## Oryza sativa Os02g0520800 (Cytochrome b-c1 complex subunit Rieske, mitochondrial) [Q6H4M9]

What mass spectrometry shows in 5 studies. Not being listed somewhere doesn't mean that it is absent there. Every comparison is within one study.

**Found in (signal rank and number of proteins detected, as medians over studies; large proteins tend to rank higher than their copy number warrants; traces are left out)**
• shoot; rank 1200 of 4300 (1 study)
• shoot (Oryza sativa with Rhizoctonia solani); rank 1200 of 4300 (1 study)
• leaf; rank 2000 of 6200 (3 studies, 810 to 3800)
• seedling; rank 1900 of 4200 (1 study)

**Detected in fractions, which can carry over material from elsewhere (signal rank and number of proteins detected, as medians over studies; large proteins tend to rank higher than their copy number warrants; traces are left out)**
• shoot, extracellular vesicles (Oryza sativa with Rhizoctonia solani); rank 390 of 3300 (1 study)
• shoot, extracellular vesicles; rank 580 of 3900 (1 study)